# Gln-Val

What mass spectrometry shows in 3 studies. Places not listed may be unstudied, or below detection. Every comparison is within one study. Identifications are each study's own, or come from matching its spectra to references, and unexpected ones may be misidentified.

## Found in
* jejunum lumen (Homo sapiens): 1 study
* intestinal lumen (Homo sapiens): 1 study
* stool (Homo sapiens): 1 study
* cecal contents (Mus musculus): 1 study
* cecal contents (Mus musculus with Eggerthella lenta): 1 study
* large intestine contents (Mus musculus): 1 study
* large intestine contents (Mus musculus with Eggerthella lenta): 1 study
* small intestine contents (Mus musculus): 1 study
* small intestine contents (Mus musculus with Eggerthella lenta): 1 study